# Thioredoxin reductase (LOC100790557) in Glycine max

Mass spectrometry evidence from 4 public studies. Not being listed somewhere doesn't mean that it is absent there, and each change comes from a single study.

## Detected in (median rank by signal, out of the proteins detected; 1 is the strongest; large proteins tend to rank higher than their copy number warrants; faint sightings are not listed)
- radicle — #710 of 3100 (1 study)
- leaf — #1600 of 4500 (2 studies, 830 to 2300)
- root — #1900 of 5500 (1 study)